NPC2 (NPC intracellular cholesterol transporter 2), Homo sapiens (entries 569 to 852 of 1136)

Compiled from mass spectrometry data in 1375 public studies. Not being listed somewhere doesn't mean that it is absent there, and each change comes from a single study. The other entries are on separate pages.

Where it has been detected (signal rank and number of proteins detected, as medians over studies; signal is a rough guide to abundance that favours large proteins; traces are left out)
• iPSC-derived cardiac cells	rank 2300 of 6800 (1 study)
• Huh1 cells	rank 2100 of 5900 (2 studies, 1900 to 2300)
• cartilage chondrocytes	rank 1500 of 3100 (1 study)
• cultured cancer cells	rank 2500 of 8300 (1 study)
• acute myeloid leukemia cells	rank 1800 of 4300 (1 study)
• midbrain organoids	rank 2200 of 6300 (1 study)
• bone marrow stromal stem cells	rank 1700 of 3700 (1 study)
• nasal mucosa	rank 1800 of 4000 (1 study)
• Expi293F cells	rank 1600 of 3400 (1 study)
• C3A cells	rank 1600 of 3400 (1 study)
• glomerulus	rank 1200 of 1800 (1 study)
• testis	rank 1700 of 3900 (2 studies, 690 to 2800)
• pancreas	rank 2200 of 6300 (2 studies, 1900 to 2500)
• SK-OV-3 cells	rank 1700 of 3400 (4 studies, 480 to 2400)
• olfactory neuroepithelial cells	rank 1500 of 2900 (1 study)
• THP-1 cells (Homo sapiens with Semliki Forest virus)	rank 2000 of 4900 (1 study)
• Patu-T cells	rank 1500 of 2800 (1 study)
• K562 cells	rank 2400 of 7000 (14 studies, middle half 1200 to 3100)
• AMO-1 cells	rank 2100 of 5300 (1 study)
• urothelial cells	rank 2500 of 7500 (1 study)
• HFFF-TERT fibroblasts (Homo sapiens with Human betaherpesvirus 5)	rank 2400 of 7000 (2 studies, 1900 to 2900)
• RC-K8 cells	rank 2500 of 7800 (1 study)
• giant cell tumor of bone cells	rank 2400 of 7000 (1 study)
• DU145 cells	rank 2300 of 6200 (2 studies, 2100 to 2400)
• urothelial cells (Homo sapiens with BK polyomavirus)	rank 2500 of 7500 (1 study)
• mammary xenograft tumor (Homo sapiens with Mus musculus)	rank 2600 of 8100 (1 study)
• pancreatic ductal adenocarcinoma xenograft (Homo sapiens with Mus musculus)	rank 1500 of 2800 (1 study)
• SET-2 cells	rank 2200 of 5900 (1 study)
• vertebra bone marrow	rank 2200 of 5400 (1 study)
• GP2d cells	rank 2300 of 6200 (1 study)
• 92-1 cells	rank 1600 of 2900 (1 study)
• MOLT-16 cells	rank 1700 of 3400 (1 study)
• HEK293 Flp-In cells	rank 2700 of 8400 (1 study)
• CD3+ T cells	rank 1700 of 3100 (1 study)
• ECRF24 cells	rank 1700 of 3300 (1 study)
• stem cell-derived cardiomyocyte aggregates	rank 1900 of 4000 (1 study)
• DKFZ-BT40 cells	rank 2300 of 5600 (1 study)
• BT-474 cells	rank 2700 of 8000 (2 studies, 940 to 4500)
• LM2 cells	rank 2600 of 7400 (1 study)
• bone marrow mesenchymal stem cells	rank 1900 of 4000 (3 studies, 1100 to 3900)
• NCH82 cells	rank 1600 of 2600 (1 study)
• Huh7 cells (Homo sapiens with SARS coronavirus)	rank 2500 of 6500 (1 study)
• thrombus	rank 1500 of 2300 (1 study)
• UPMM3 cells	rank 1800 of 3200 (1 study)
• MUTZ-3 cells	rank 2000 of 4200 (1 study)
• RPMI-8226 cells	rank 2400 of 6200 (2 studies, 2300 to 2600)
• blood platelets	rank 2000 of 4100 (1 study)
• ABC-1 cells	rank 1800 of 3300 (1 study)
• left atrium	rank 2300 of 5300 (1 study)
• KG-1 cells	rank 2400 of 6000 (1 study)
• SeAx cells	rank 1800 of 3500 (1 study)
• Merkel cell carcinoma xenograft tumor (Homo sapiens with Mus musculus)	rank 3200 of 11000 (1 study)
• 451Lu cells	rank 2000 of 4000 (1 study)
• memory T cells	rank 2300 of 5500 (1 study)
• KURAMOCHI cells	rank 2200 of 5100 (1 study)
• ovarian clear cell carcinoma cells	rank 2500 of 6100 (1 study)
• BT-20 cells	rank 2800 of 8100 (1 study)
• RMG-1 cells	rank 1600 of 2500 (1 study)
• CaOV3 cells	rank 2200 of 5000 (1 study)
• HT-29 cells	rank 2900 of 8300 (4 studies, 2100 to 4000)
• hippocampus	rank 2000 of 4100 (2 studies, 1900 to 2200)
• ALL-SIL cells	rank 1800 of 3300 (1 study)
• jejunal mucosa	rank 2600 of 6400 (1 study)
• 1BR3-hTERT cells	rank 2700 of 7400 (1 study)
• OV81.2 cells	rank 2700 of 7200 (1 study)
• umbilical cord blood	rank 1500 of 2200 (1 study)
• fibroblasts	rank 2400 of 5700 (6 studies, 670 to 3700)
• PEER cells	rank 1900 of 3400 (1 study)
• SUP-T1 cells	rank 1800 of 3100 (1 study)
• UM-UC-3 cells	rank 2300 of 5200 (1 study)
• iris	rank 1700 of 2800 (1 study)
• glioma stem cells	rank 3000 of 8500 (2 studies, 1500 to 4500)
• GAMG cells	rank 2700 of 7000 (2 studies, 900 to 4600)
• small airway	rank 1700 of 2600 (1 study)
• bladder cancer cell lines	rank 2300 of 4900 (1 study)
• MCF-7 cells	rank 2300 of 4800 (18 studies, middle half 1800 to 3200)
• pancreatic cancer cell lines	rank 2000 of 3500 (1 study)
• ERα-CALUX cells	rank 2300 of 4700 (1 study)
• T24 cells	rank 1800 of 3000 (3 studies, 520 to 2100)
• WPMY-1 cells	rank 1900 of 3100 (1 study)
• dermal lymphatic endothelial cells	rank 2300 of 4600 (1 study)
• WaGa cells (Homo sapiens with Merkel cell polyomavirus)	rank 2100 of 4000 (1 study)
• A673 cells	rank 2600 of 5900 (2 studies, 2500 to 2700)
• fibroblasts (Homo sapiens with Human betaherpesvirus 5)	rank 2800 of 6900 (1 study)
• MDA-MB-468 cells	rank 2500 of 5400 (4 studies, 1500 to 3400)
• pancreatic stroma	rank 2500 of 5300 (1 study)
• fibroblasts (Homo sapiens with Murine respirovirus)	rank 2900 of 7300 (1 study)
• myocardium	rank 1800 of 2800 (1 study)
• colon organoids	rank 2400 of 4800 (2 studies, 350 to 4500)
• oral squamous cell carcinoma	rank 2300 of 4600 (1 study)
• SKOV3-IP1 cells	rank 2800 of 6300 (1 study)
• COR-L24 cells	rank 3200 of 8500 (1 study)
• metastatic pancreatic ductal adenocarcinoma tumor	rank 2900 of 7000 (1 study)
• meibomian gland carcinoma cells	rank 2100 of 3800 (1 study)
• pluripotent stem cell-derived neurons	rank 2200 of 4100 (1 study)
• MCF7 and T47D cells	rank 3000 of 7400 (1 study)
• PeTa cells	rank 2200 of 3700 (1 study)
• A375R cells	rank 2700 of 5600 (1 study)
• right atrium	rank 2600 of 5200 (2 studies, 2100 to 3100)
• blastocyst	rank 2700 of 5800 (1 study)
• OCI-Ly1 cells	rank 3200 of 7900 (1 study)
• NIH:OVCAR-3 cells	rank 2600 of 4900 (1 study)
• patient-derived tumoroids	rank 3000 of 6600 (1 study)
• craniopharyngioma	rank 2200 of 3600 (1 study)
• SW620 cells	rank 3000 of 6700 (4 studies, 1700 to 3200)
• A549 cells (Homo sapiens with Influenza B virus)	rank 2700 of 5300 (1 study)
• HepAD38 cells	rank 2500 of 4400 (1 study)
• LN-229 cells	rank 2000 of 2900 (1 study)
• RKO cells	rank 3000 of 6500 (6 studies, 640 to 4700)
• KM12 cells	rank 2500 of 4300 (1 study)
• HPNE cells	rank 2700 of 4900 (1 study)
• HFFF-TERT fibroblasts (Homo sapiens with human cytomegalovirus)	rank 2900 of 5800 (1 study)
• patient-derived glioblastoma cells	rank 2500 of 4100 (1 study)
• HFF-1 cells (Homo sapiens with Human betaherpesvirus 5)	rank 2800 of 5100 (1 study)
• LM3 cells	rank 2800 of 5300 (1 study)
• CCRF-CEM cells	rank 2400 of 3600 (1 study)
• municipal wastewater influent (microbial community with Homo sapiens)	rank 3700 of 9000 (1 study)
• HCCLM3 cells	rank 3000 of 5800 (1 study)
• HFFF2 cells (Homo sapiens with Human betaherpesvirus 5)	rank 3300 of 6800 (1 study)
• SD-1 cells	rank 3000 of 5700 (1 study)
• CHME3 cells	rank 2500 of 3800 (1 study)
• hippocampal graft (Homo sapiens with Mus musculus)	rank 3500 of 7600 (1 study)
• IGROV1 cells	rank 2900 of 5200 (1 study)
• A1847 cells	rank 2700 of 4400 (1 study)
• skull bone marrow	rank 2700 of 4300 (1 study)
• MOLT-4 cells	rank 2900 of 5000 (1 study)
• KBM-7 cells	rank 3600 of 7500 (1 study)
• cortical organoids	rank 2900 of 4900 (3 studies, 810 to 3100)
• NT2-D1 cells	rank 2900 of 4800 (1 study)
• BT40 cells	rank 2900 of 4600 (1 study)
• T-REx-293 cells	rank 3600 of 7100 (2 studies, 3000 to 4100)
• OECM-1 cells	rank 3500 of 6700 (1 study)
• NALM-6 cells	rank 3800 of 8100 (1 study)
• A549-hACE2 cells	rank 3500 of 6700 (1 study)
• exocrine pancreas parenchyma	rank 3300 of 5900 (1 study)
• SKM-1 cells	rank 3400 of 6000 (1 study)
• naive T cells	rank 3200 of 5400 (1 study)
• Ewing sarcoma xenograft tumors (Homo sapiens with Mus musculus)	rank 3300 of 5600 (1 study)
• Huh7 cells (Homo sapiens with MERS coronavirus)	rank 3600 of 6900 (1 study)
• JJN-3 cells	rank 4100 of 8400 (1 study)
• SK-N-BE(2) cells	rank 3900 of 7600 (1 study)
• UT-7 cells	rank 3400 of 5900 (1 study)
• OVCAR-8 cells	rank 3500 of 6000 (3 studies, 1200 to 4200)
• A549-hACE2 cells (Homo sapiens with Severe acute respiratory syndrome coronavirus 2)	rank 3700 of 6700 (1 study)
• NCI-H1568 cells	rank 3900 of 7200 (1 study)
• 1321N1 cells	rank 4800 of 11000 (1 study)
• JeKo-1 cells	rank 3500 of 5500 (1 study)
• RS4;11 cells	rank 3600 of 5800 (1 study)
• D283 Med cells	rank 4700 of 9600 (1 study)
• HL-60 cells	rank 3700 of 5700 (3 studies, 1600 to 3900)
• HFFF2 cells	rank 4000 of 6700 (1 study)
• osteosarcoma cells	rank 4300 of 7100 (1 study)
• NCI-H929 cells	rank 4800 of 8500 (1 study)
• KM12L4a cells	rank 3900 of 5600 (1 study)
• NB1 cells	rank 5100 of 8300 (2 studies, 3500 to 6600)
• MD55A3 cells	rank 4900 of 7700 (1 study)
• PSN1 cells	rank 5300 of 8900 (1 study)
• SW1463 cells	rank 5400 of 8600 (1 study)
• HMy2.C1R cells	rank 5300 of 7700 (1 study)

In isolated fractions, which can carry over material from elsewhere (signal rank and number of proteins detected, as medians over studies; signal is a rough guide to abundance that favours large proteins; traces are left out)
• H3255 cells, culture medium	rank 5 of 840 (1 study)
• K562 cells, lysosomes	rank 13 of 3700 (1 study)
• LS1034 cells, culture medium	rank 33 of 5700 (1 study)
• RKO cells, culture medium	rank 25 of 2200 (1 study)
• colorectal cancer organoids, culture medium	rank 36 of 3700 (1 study)
• 1411H cells, culture medium	rank 22 of 990 (1 study)
• SW480 cells, culture medium	rank 47 of 3700 (2 studies, 13 to 81)
• Caco-2 cells, culture medium	rank 44 of 2100 (2 studies, 20 to 68)
• HEK293T cells, lysosomes	rank 51 of 2700 (1 study)
• UL3 cells, acid-soluble proteins	rank 23 of 340 (1 study)
• HCC4018 cells, culture medium	rank 52 of 1500 (1 study)
• A549 cells, culture medium	rank 83 of 2900 (2 studies, 42 to 120)
• A431 cells, culture medium	rank 53 of 1100 (1 study)
• MDA-MB-231 cells, perchloric acid-soluble fraction	rank 41 of 540 (1 study)
• K562 cells, lysosomal insoluble fraction	rank 110 of 3600 (1 study)
• COLO 205 cells, culture medium	rank 92 of 2200 (1 study)
• HaCaT cells, culture medium	rank 66 of 1100 (3 studies, 53 to 150)
• BxPC-3 cells, culture medium	rank 100 of 2600 (1 study)
• MIA PaCa-2 cells, culture medium	rank 100 of 2500 (3 studies, 78 to 280)
• engineered vascular tissue, soluble extract	rank 180 of 8100 (1 study)
• HT-29 cells, culture medium	rank 97 of 2200 (1 study)
• Man-13 embryonic stem cells, culture medium	rank 100 of 2300 (1 study)
• MDA-MB-231 cells, culture medium	rank 110 of 2700 (3 studies, 62 to 130)
• HCC4006 cells, culture medium	rank 62 of 850 (1 study)
• induced pluripotent stem cells, culture medium	rank 91 of 1600 (1 study)
• prostate cancer cells, culture medium	rank 140 of 3600 (2 studies, 120 to 160)
• HepG2 cells, culture medium	rank 83 of 1100 (1 study)
• iPSC-derived astrocytes, culture medium	rank 140 of 3100 (1 study)
• pancreatic ductal adenocarcinoma cells, secretome	rank 140 of 3100 (1 study)
• LoVo cells, culture medium	rank 120 of 2100 (1 study)
• aqueous humor, depleted of abundant proteins	rank 61 of 530 (1 study)
• urine, light chain extract	rank 35 of 160 (1 study)
• A549 cells, late endosomes (Homo sapiens with Influenza A virus)	rank 240 of 7200 (1 study)
• KM12L4a cells, culture medium	rank 160 of 2700 (1 study)
• MHCC97L cells, culture medium	rank 100 of 1100 (1 study)
• cerebrospinal fluid, depleted of abundant proteins	rank 84 of 730 (4 studies, 65 to 200)
• BT-549 cells, extracellular vesicles	rank 33 of 110 (1 study)
• HCT116 cells, culture medium	rank 160 of 2400 (2 studies, 160 to 170)
• THP-1 macrophages, culture medium	rank 110 of 1200 (3 studies, 100 to 160)
• HUVEC, culture medium	rank 190 of 3100 (1 study)
• circulating angiogenic cells, culture medium	rank 120 of 1100 (1 study)
• ASC52telo cells, extracellular vesicles	rank 210 of 3700 (1 study)
• JEG-3 cells, extracellular vesicles	rank 150 of 1600 (1 study)
• amniotic fluid, depleted of abundant proteins (Homo sapiens with Human cytomegalovirus)	rank 120 of 960 (1 study)
• lung, soluble fraction	rank 180 of 2300 (1 study)
• nasal epithelial cells, mucus	rank 240 of 4000 (1 study)
• RPE-1 cells, culture medium	rank 83 of 410 (1 study)
• adipose-derived stem cells, culture medium	rank 110 of 700 (1 study)
• bronchial epithelial cells, mucus	rank 280 of 4000 (1 study)
• adipose-derived mesenchymal stem cells, culture medium	rank 75 of 270 (1 study)
• myotubes, culture medium	rank 230 of 2500 (1 study)
• HCC4011 cells, culture medium	rank 140 of 850 (1 study)
• adipocytes, culture medium	rank 190 of 1600 (1 study)
• glioblastoma cells, culture medium	rank 230 of 2400 (1 study)
• breast cancer cell lines, culture medium	rank 190 of 1500 (1 study)
• LN-308 cells, culture medium	rank 170 of 1100 (1 study)
• AsPC-1 cells, culture medium	rank 190 of 1300 (1 study)
• bronchoalveolar lavage fluid, depleted of abundant proteins	rank 180 of 1200 (2 studies, 100 to 260)
• H2228 cells, culture medium	rank 200 of 1300 (1 study)
• colorectal cancer cell lines, culture medium	rank 340 of 4100 (1 study)
• fibroblasts, culture medium	rank 110 of 400 (1 study)
• HEK293T cells, culture medium	rank 220 of 1600 (1 study)
• HS-5 cells, culture medium	rank 240 of 1900 (1 study)
• HNSCC cell lines, culture medium	rank 310 of 3000 (1 study)
• keratinocytes, culture medium	rank 210 of 1400 (2 studies, 120 to 300)
• HBEC34-KT cells, culture medium	rank 220 of 1400 (1 study)
• blood plasma, perchloric acid-soluble fraction	rank 150 of 660 (1 study)
• pancreatic cancer cell lines, culture medium	rank 390 of 4100 (1 study)
• osteochondral explant culture medium, culture medium	rank 130 of 450 (1 study)
• WI-26 fibroblasts, culture medium	rank 280 of 2000 (1 study)
• IMR-90 cells, lysosomes	rank 230 of 1300 (1 study)
• HEK293 cells, culture medium	rank 320 of 2500 (1 study)
• metastatic melanoma tissue, extracellular vesicles	rank 500 of 6000 (1 study)
• HEK293T cells, mitochondria	rank 350 of 2800 (1 study)
• blood plasma, depleted of abundant proteins	rank 310 of 2000 (2 studies, 150 to 470)
• 3D bone model, culture medium	rank 330 of 2300 (1 study)
• JEG-3 cells, extracellular vesicles (Homo sapiens with Zika virus)	rank 280 of 1600 (1 study)
• HEK293F cells, microsomes	rank 420 of 3500 (1 study)
• neutrophils, neutrophil extracellular traps	rank 180 of 640 (1 study)
• Huh7 cells, culture medium	rank 270 of 1400 (1 study)
• K562 cells, mitochondria insoluble fraction	rank 380 of 2700 (1 study)
• HCT116 cells, membranes	rank 460 of 3800 (1 study)
• mesenchymal stem cells, culture medium	rank 230 of 950 (1 study)
• pancreatic stellate cells, culture medium	rank 340 of 2100 (1 study)
• THP-1 cells, culture medium	rank 340 of 2000 (1 study)
• SW1573 cells, culture medium	rank 240 of 970 (1 study)
• MDA-MB-468 cells, culture medium	rank 380 of 2400 (1 study)
• PANC-1 cells, culture medium	rank 360 of 2200 (2 studies, 290 to 440)
• IMR-90 cells, soluble fraction	rank 650 of 7100 (1 study)
• H1975 cells, culture medium	rank 280 of 1200 (1 study)
• lung, insoluble fraction	rank 310 of 1400 (1 study)
• mesenchymal stromal cells, extracellular vesicles	rank 390 of 2200 (1 study)
• amniotic epithelial cells, culture medium	rank 250 of 890 (1 study)
• THP-1 macrophages, lipid droplets	rank 340 of 1600 (1 study)
• cancer-associated fibroblasts, culture medium	rank 560 of 4100 (1 study)
• cerebrospinal fluid, bead-enriched fraction	rank 340 of 1500 (1 study)
• ARPE-19 cells, late endosomes	rank 430 of 2400 (1 study)
• Caco-2 cells, extracellular vesicles	rank 360 of 1700 (1 study)
• cerebrospinal fluid, extracellular vesicles	rank 320 of 1300 (1 study)
• U2OS cells, mitochondrial membranes	rank 530 of 3600 (1 study)
• SK-N-AS cells, plasma membrane	rank 620 of 4400 (1 study)
• A549 cells, early endosomes (Homo sapiens with Influenza A virus)	rank 810 of 7400 (1 study)
• stem cells from human exfoliated deciduous teeth, culture medium	rank 440 of 2100 (1 study)
• brain microvascular endothelial cells, culture medium	rank 410 of 1700 (1 study)
• MDA-MB-231 cells, cytosol	rank 650 of 4200 (1 study)
• bone marrow mesenchymal stromal cells, culture medium	rank 450 of 1900 (1 study)
• urine, extracellular vesicles	rank 530 of 2700 (3 studies, 120 to 740)
• ARPE-19 cells, early endosomes	rank 530 of 2600 (1 study)
• lung cancer cell lines, culture medium	rank 680 of 4100 (1 study)
• HT-29 cells, extracellular vesicles	rank 560 of 2300 (1 study)
• NBL-S cells, plasma membrane	rank 810 of 4800 (1 study)
• dental pulp stem cells, culture medium	rank 560 of 2300 (1 study)
• NCI-H358 tumoroids, extracellular matrix extract	rank 610 of 2500 (1 study)
• K562 cells, mitochondria soluble fraction	rank 590 of 2200 (1 study)
• SH-SY5Y cells, plasma membrane	rank 860 of 4600 (1 study)
• HEK293 cells, mitochondria	rank 710 of 3100 (4 studies, 620 to 850)
• HEK293F cells, cytoplasm	rank 1000 of 5700 (1 study)
• fibroblasts, organelles	rank 1100 of 6700 (1 study)
• HCT116 cells, cytoplasm	rank 880 of 3200 (1 study)
• fibroblasts, organelles (Homo sapiens with Murine respirovirus)	rank 1300 of 6700 (1 study)
• PC-3 cells, membranes	rank 1100 of 4600 (1 study)
• brain white matter, myelin	rank 1100 of 4600 (1 study)
• kidney organoids, cellular fraction	rank 1000 of 4100 (1 study)
• retina, lysis buffer extract	rank 1200 of 4400 (1 study)
• retinal pigment epithelium, mitochondria-enriched fraction	rank 1200 of 4100 (1 study)